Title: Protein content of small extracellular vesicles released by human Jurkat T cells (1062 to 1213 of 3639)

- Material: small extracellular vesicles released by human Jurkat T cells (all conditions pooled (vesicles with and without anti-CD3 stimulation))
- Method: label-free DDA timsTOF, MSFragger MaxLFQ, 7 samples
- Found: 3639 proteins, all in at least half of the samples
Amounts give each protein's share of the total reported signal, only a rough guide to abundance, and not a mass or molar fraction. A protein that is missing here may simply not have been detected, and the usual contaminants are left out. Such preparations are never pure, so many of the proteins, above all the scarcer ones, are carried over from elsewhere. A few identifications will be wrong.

Zinc finger CCCH-type antiviral protein 1-like (ZC3HAV1L): 130 ppm; AP-2 complex subunit mu (AP2M1): 130 ppm, usual location: cell membrane and membrane; Coatomer subunit delta (ARCN1): 130 ppm, usual location: cytoplasm and Golgi; Protein lin-7 homolog C (LIN7C): 130 ppm, usual location: cell membrane and basolateral cell membrane; Dedicator of cytokinesis protein 10 (DOCK10): 130 ppm, usual location: nucleus and cytoplasm; EKC/KEOPS complex subunit TP53RK (TP53RK): 130 ppm, usual location: cytoplasm and nucleus; Nucleolar protein 56 (NOP56): 130 ppm, usual location: nucleus and nucleolus; Far upstream element-binding protein 2 (KHSRP): 130 ppm, usual location: nucleus and cytoplasm; Sorting nexin-6 (SNX6): 130 ppm, usual location: early endosome and early endosome membrane; HLA class I histocompatibility antigen, C alpha chain (HLA-C): 130 ppm, usual location: cell membrane and endoplasmic reticulum; Dedicator of cytokinesis protein 11 (DOCK11): 130 ppm.
Fibulin-2 (FBLN2): 130 ppm, usual location: secreted and extracellular space; RNA-binding protein 39 (RBM39): 130 ppm, usual location: nucleus; Protein transport protein Sec31A (SEC31A): 130 ppm, usual location: cytoplasm and cytoplasmic vesicle; Golgin subfamily A member 3 (GOLGA3): 130 ppm, usual location: cytoplasm and Golgi; Splicing factor 3B subunit 4 (SF3B4): 130 ppm, usual location: nucleus; Splicing factor U2AF 35 kDa subunit (U2AF1): 130 ppm, usual location: nucleus; Phosphatidylethanolamine-binding protein 1 (PEBP1): 130 ppm, usual location: cytoplasm; Histone H1.0 (H1-0): 130 ppm, usual location: nucleus and chromosome; Anaphase-promoting complex subunit 2 (ANAPC2): 130 ppm; Ubiquitin carboxyl-terminal hydrolase 39 (USP39): 130 ppm, usual location: nucleus; Ankyrin repeat and sterile alpha motif domain-containing protein 1B (ANKS1B): 130 ppm, usual location: cytoplasm and nucleus.
Protein transport protein Sec16A (SEC16A): 130 ppm, usual location: endoplasmic reticulum and Golgi; Sepiapterin reductase (SPR): 120 ppm, usual location: cytoplasm; Serine/threonine-protein kinase Nek7 (NEK7): 120 ppm, usual location: nucleus and cytoplasm; Protein scribble homolog (SCRIB): 120 ppm, usual location: cell membrane and cell junction; Sorting nexin-1 (SNX1): 120 ppm, usual location: endosome membrane and Golgi; Mannose-1-phosphate guanylyltransferase regulatory subunit alpha (GMPPA): 120 ppm, usual location: cytoplasm; Citron Rho-interacting kinase (CIT): 120 ppm, usual location: cytoplasm; Serine/threonine-protein phosphatase 2A 56 kDa regulatory subunit delta isoform (PPP2R5D): 120 ppm, usual location: cytoplasm and nucleus; PC4 and SFRS1-interacting protein (PSIP1): 120 ppm, usual location: nucleus; Platelet-activating factor acetylhydrolase IB subunit alpha1 (PAFAH1B3): 120 ppm, usual location: cytoplasm; CD226 antigen (CD226): 120 ppm, usual location: cell membrane.
Equilibrative nucleobase transporter 1 (SLC43A3): 120 ppm, usual location: basolateral cell membrane; ATPase family gene 2 protein homolog A (AFG2A): 120 ppm, usual location: cytoplasm and mitochondrion; Histone deacetylase complex subunit SAP18 (SAP18): 120 ppm, usual location: nucleus and cytoplasm; Serine/threonine-protein phosphatase 6 regulatory subunit 1 (PPP6R1): 120 ppm, usual location: cytoplasm; p21-activated protein kinase-interacting protein 1 (PAK1IP1): 120 ppm, usual location: nucleus and nucleolus; U3 small nucleolar RNA-interacting protein 2 (RRP9): 120 ppm, usual location: nucleus and nucleolus; Vacuolar protein sorting-associated protein 4A (VPS4A): 120 ppm, usual location: late endosome membrane and midbody; Importin-8 (IPO8): 120 ppm, usual location: cytoplasm and nucleus; Proteasome subunit beta type-10 (PSMB10): 120 ppm, usual location: cytoplasm and nucleus; T-cell receptor-associated transmembrane adapter 1 (TRAT1): 120 ppm, usual location: cell membrane; Ubiquitin-like modifier-activating enzyme 6 (UBA6): 120 ppm.
Volume-regulated anion channel subunit LRRC8C (LRRC8C): 120 ppm, usual location: cell membrane and endoplasmic reticulum; Cleavage and polyadenylation specificity factor subunit 1 (CPSF1): 120 ppm, usual location: nucleus and nucleoplasm; Aconitate hydratase, mitochondrial (ACO2): 120 ppm, usual location: mitochondrion; Eukaryotic translation initiation factor 5 (EIF5): 120 ppm, usual location: cytoplasm; Geranylgeranyl transferase type-2 subunit alpha (RABGGTA): 120 ppm; Gamma-tubulin complex component 2 (TUBGCP2): 120 ppm, usual location: cytoplasm and cytoskeleton; Dynactin subunit 2 (DCTN2): 120 ppm, usual location: cytoplasm and cytoskeleton; Polypeptide N-acetylgalactosaminyltransferase 2 (GALNT2): 120 ppm, usual location: Golgi and secreted; Cleavage and polyadenylation specificity factor subunit 7 (CPSF7): 120 ppm, usual location: nucleus and cytoplasm; Dynactin subunit 4 (DCTN4): 120 ppm, usual location: cytoplasm and cytoskeleton; Synaptogyrin-2 (SYNGR2): 120 ppm, usual location: cytoplasmic vesicle membrane and cytoplasmic vesicle.
Beta-centractin (ACTR1B): 120 ppm, usual location: cytoplasm and cytoskeleton; Exosome complex component RRP4 (EXOSC2): 120 ppm, usual location: cytoplasm and nucleus; Phosphatidylinositol 4-phosphate 5-kinase type-1 alpha (PIP5K1A): 120 ppm, usual location: cell membrane and cytoplasm; Actin-related protein 2/3 complex subunit 1A (ARPC1A): 120 ppm, usual location: cytoplasm and cytoskeleton; DnaJ homolog subfamily C member 5 (DNAJC5): 120 ppm, usual location: cytoplasm and cytosol; Putative RNA-binding protein Luc7-like 1 (LUC7L): 120 ppm; Serine/threonine-protein kinase RIO2 (RIOK2): 120 ppm, usual location: cytoplasm; Sodium-dependent multivitamin transporter (SLC5A6): 120 ppm, usual location: cell membrane and apical cell membrane; Multivesicular body subunit 12A (MVB12A): 120 ppm, usual location: cytoplasm and nucleus; Ubiquitin-like-conjugating enzyme ATG3 (ATG3): 120 ppm, usual location: cytoplasm; Developmentally-regulated GTP-binding protein 1 (DRG1): 120 ppm, usual location: nucleus and cytoplasm.
Myb-binding protein 1A (MYBBP1A): 120 ppm, usual location: cytoplasm and nucleus; Pumilio homolog 3 (PUM3): 120 ppm, usual location: nucleus and nucleolus; Tyrosine-protein phosphatase non-receptor type 1 (PTPN1): 120 ppm, usual location: endoplasmic reticulum; Small nuclear ribonucleoprotein F (SNRPF): 120 ppm, usual location: cytoplasm and cytosol; RAC-beta serine/threonine-protein kinase (AKT2): 120 ppm, usual location: cytoplasm and nucleus; U6 snRNA-associated Sm-like protein LSm6 (LSM6): 120 ppm, usual location: cytoplasm and nucleus; LIM and SH3 domain protein 1 (LASP1): 120 ppm, usual location: cytoplasm and cell cortex; Protein tyrosine phosphatase receptor type C-associated protein (PTPRCAP): 120 ppm, usual location: membrane; Peroxiredoxin-6 (PRDX6): 120 ppm, usual location: cytoplasm and lysosome; Cytoplasmic FMR1-interacting protein 1 (CYFIP1): 120 ppm, usual location: cytoplasm and perinuclear region; SEC23-interacting protein (SEC23IP): 120 ppm, usual location: cytoplasmic vesicle and copii-coated vesicle membrane.
Tumor necrosis factor receptor superfamily member 6 (FAS): 120 ppm, usual location: cell membrane and membrane raft; Rho GTPase-activating protein 1 (ARHGAP1): 120 ppm, usual location: cytoplasm; ATP-dependent RNA helicase DDX19A (DDX19A): 120 ppm, usual location: cytoplasm and nucleus; AP-1 complex subunit gamma-1 (AP1G1): 120 ppm, usual location: Golgi and cytoplasmic vesicle; Lysosome-associated membrane glycoprotein 1 (LAMP1): 120 ppm, usual location: lysosome and endosome membrane; Lysosomal-associated transmembrane protein 5 (LAPTM5): 120 ppm, usual location: lysosome; Transducin-like enhancer protein 3 (TLE3): 120 ppm, usual location: nucleus; Lys-63-specific deubiquitinase BRCC36 (BRCC3): 120 ppm, usual location: nucleus and cytoplasm; Dedicator of cytokinesis protein 7 (DOCK7): 120 ppm, usual location: cell projection and axon; Squalene synthase (FDFT1): 120 ppm, usual location: endoplasmic reticulum; Leucine-rich repeat protein SHOC-2 (SHOC2): 120 ppm, usual location: cytoplasm and nucleus.
Bleomycin hydrolase (BLMH): 120 ppm, usual location: cytoplasm and cytoplasmic granule; Ran-binding protein 9 (RANBP9): 120 ppm, usual location: cytoplasm and nucleus; Prolyl endopeptidase (PREP): 120 ppm, usual location: cytoplasm; SLIT-ROBO Rho GTPase-activating protein 2 (SRGAP2): 120 ppm, usual location: cell membrane and cell projection; Dual specificity mitogen-activated protein kinase kinase 2 (MAP2K2): 120 ppm, usual location: cytoplasm and membrane; ATP-dependent DNA/RNA helicase DHX36 (DHX36): 120 ppm, usual location: nucleus and cytoplasm; Serine/threonine-protein kinase OSR1 (OXSR1): 120 ppm, usual location: cytoplasm; Threonine--tRNA ligase 2, cytoplasmic (TARS3): 120 ppm, usual location: cytoplasm and nucleus; TATA-box-binding protein (TBP): 110 ppm, usual location: nucleus; Bis(5'-nucleosyl)-tetraphosphatase [asymmetrical] (NUDT2): 110 ppm; MYG1 exonuclease (MYG1): 110 ppm, usual location: nucleus and nucleoplasm.
Leupaxin (LPXN): 110 ppm, usual location: cytoplasm and cell junction; Mannose-1-phosphate guanylyltransferase catalytic subunit beta (GMPPB): 110 ppm, usual location: cytoplasm; Macrophage-capping protein (CAPG): 110 ppm, usual location: nucleus and cytoplasm; S-adenosylhomocysteine hydrolase-like protein 1 (AHCYL1): 110 ppm, usual location: endoplasmic reticulum and cytoplasm; Spermatogenesis-associated protein 7 (SPATA7): 110 ppm, usual location: cytoplasm and cytoskeleton; Beta-enolase (ENO3): 110 ppm, usual location: cytoplasm; Acyl-coenzyme A thioesterase 13 (ACOT13): 110 ppm, usual location: cytoplasm and cytosol; Protein SGT1 homolog (SUGT1): 110 ppm, usual location: cytoplasm and nucleus; Protein PALS2 (PALS2): 110 ppm, usual location: membrane; Protein DOP1B (DOP1B): 110 ppm, usual location: early endosome membrane and Golgi; Importin subunit alpha-5 (KPNA1): 110 ppm, usual location: cytoplasm and nucleus.
Gamma-tubulin complex component 3 (TUBGCP3): 110 ppm, usual location: cytoplasm and cytoskeleton; Heterogeneous nuclear ribonucleoprotein F (HNRNPF): 110 ppm, usual location: nucleus and nucleoplasm; Guanine nucleotide-binding protein-like 1 (GNL1): 110 ppm; Sodium-coupled neutral amino acid transporter 5 (SLC38A5): 110 ppm, usual location: cell membrane; Ribonuclease P protein subunit p29 (POP4): 110 ppm, usual location: nucleus and nucleolus; Ras-related protein Rab-2A (RAB2A): 110 ppm, usual location: endoplasmic reticulum and melanosome; Histone-arginine methyltransferase CARM1 (CARM1): 110 ppm, usual location: nucleus and cytoplasm; DNA-directed RNA polymerases I and III subunit RPAC1 (POLR1C): 110 ppm, usual location: nucleus and nucleolus; HBS1-like protein (HBS1L): 110 ppm, usual location: cytoplasm; COP9 signalosome complex subunit 7b (COPS7B): 110 ppm, usual location: cytoplasm and nucleus; THO complex subunit 5 (THOC5): 110 ppm, usual location: nucleus and cytoplasm.
Structural maintenance of chromosomes protein 3 (SMC3): 110 ppm, usual location: nucleus and chromosome; mRNA export factor RAE1 (RAE1): 110 ppm, usual location: cytoplasm and nucleus; Tetraspanin-5 (TSPAN5): 110 ppm, usual location: cell membrane; Helicase MOV-10 (MOV10): 110 ppm, usual location: cytoplasm and p-body; Small ribosomal subunit protein eS4, Y isoform 1 (RPS4Y1): 110 ppm; Pleiotropic regulator 1 (PLRG1): 110 ppm, usual location: nucleus; Parkinson disease protein 7 (PARK7): 110 ppm, usual location: cell membrane and cytoplasm; Cell cycle and apoptosis regulator protein 2 (CCAR2): 110 ppm, usual location: nucleus and cytoplasm; Sister chromatid cohesion protein PDS5 homolog B (PDS5B): 110 ppm, usual location: nucleus; Hsp70-binding protein 1 (HSPBP1): 110 ppm; S-adenosylmethionine synthase isoform type-2 (MAT2A): 110 ppm.
MOB kinase activator 3A (MOB3A): 110 ppm; Ubiquitin carboxyl-terminal hydrolase 11 (USP11): 110 ppm, usual location: nucleus and cytoplasm; Lymphoid enhancer-binding factor 1 (LEF1): 110 ppm, usual location: nucleus; SH2 domain-containing protein 1A (SH2D1A): 110 ppm, usual location: cytoplasm; Deoxyuridine 5'-triphosphate nucleotidohydrolase, mitochondrial (DUT): 110 ppm, usual location: nucleus and mitochondrion; Transmembrane 9 superfamily member 2 (TM9SF2): 110 ppm, usual location: endosome membrane and Golgi; Ubiquitin carboxyl-terminal hydrolase 47 (USP47): 110 ppm, usual location: cytoplasm; Ubiquitin-associated and SH3 domain-containing protein B (UBASH3B): 110 ppm, usual location: cytoplasm and nucleus; WD repeat-containing protein 26 (WDR26): 110 ppm, usual location: cytoplasm and nucleus; Integrin alpha-5 (ITGA5): 110 ppm, usual location: cell membrane and cell junction; Thioredoxin-like protein 1 (TXNL1): 110 ppm, usual location: cytoplasm and nucleus.
Multidrug resistance-associated protein 1 (ABCC1): 110 ppm, usual location: cell membrane and basolateral cell membrane; WD repeat-containing protein 36 (WDR36): 110 ppm, usual location: nucleus and nucleolus; Kinesin light chain 4 (KLC4): 110 ppm, usual location: cytoplasm and cytoskeleton; COP9 signalosome complex subunit 6 (COPS6): 110 ppm, usual location: nucleus and cytoplasm; NudC domain-containing protein 1 (NUDCD1): 110 ppm, usual location: cytoplasm and nucleus; ADP-ribosylation factor-like protein 8A (ARL8A): 110 ppm, usual location: late endosome membrane and lysosome; Deoxyhypusine synthase (DHPS): 110 ppm; Proto-oncogene vav (VAV1): 110 ppm; Calcium release-activated calcium channel protein 1 (ORAI1): 110 ppm, usual location: cell membrane and basolateral cell membrane.